Title: Pseudomonas aeruginosa PA14_26990 (Terminase) [A0A0H2ZCV8]

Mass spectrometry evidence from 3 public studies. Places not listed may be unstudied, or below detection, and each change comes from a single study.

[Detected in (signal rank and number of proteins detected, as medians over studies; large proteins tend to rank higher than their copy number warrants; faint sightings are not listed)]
* pellicle biofilm | no. 780 of 1800 (1 study)

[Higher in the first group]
* 6 h vs 1 h of growth [Pseudomonas aeruginosa PA14 liquid cultures]: 1.6x (n=4)

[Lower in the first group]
* nutrient-replete growth vs 48 h nitrogen starvation [Pseudomonas aeruginosa UCBPP-PA14 cells in MOPS minimal medium]: 6.6x (n=4)